# Exosome complex component RRP40, putative (PF3D7_1307000), Plasmodium falciparum

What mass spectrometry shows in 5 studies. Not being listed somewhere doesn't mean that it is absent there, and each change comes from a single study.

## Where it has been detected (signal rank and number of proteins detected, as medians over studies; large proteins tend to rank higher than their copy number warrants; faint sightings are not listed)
- asexual blood stage (Plasmodium falciparum with Homo sapiens); #1300 of 5900 (1 study)
- stage V gametocytes; #1200 of 2300 (1 study)
- cultured cells; #1900 of 3800 (2 studies, 1800 to 2100)
- gametocytes; #2800 of 4300 (1 study)

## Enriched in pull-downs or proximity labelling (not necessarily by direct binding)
- streptavidin pull-downs from schizont-stage Plasmodium falciparum NF54 parasites cultured in human erythrocytes; PfSAMS-GFP-BirA pull-down vs wild-type NF54 control pull-down: quantified only in PfSAMS BioID (n=3)